== Gallus gallus Sulfite oxidase (SUOX) ==

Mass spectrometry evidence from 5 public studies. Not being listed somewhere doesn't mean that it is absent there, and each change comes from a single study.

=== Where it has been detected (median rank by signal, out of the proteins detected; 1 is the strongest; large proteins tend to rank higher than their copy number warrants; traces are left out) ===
- liver	#340 of 5300 (1 study)
- bursa of Fabricius (Gallus gallus with Reticuloendotheliosis virus)	#2800 of 5600 (1 study)
- midbrain	#3600 of 5800 (1 study)
- DT40 cells	#4000 of 6100 (1 study)
- brain	#4200 of 6300 (1 study)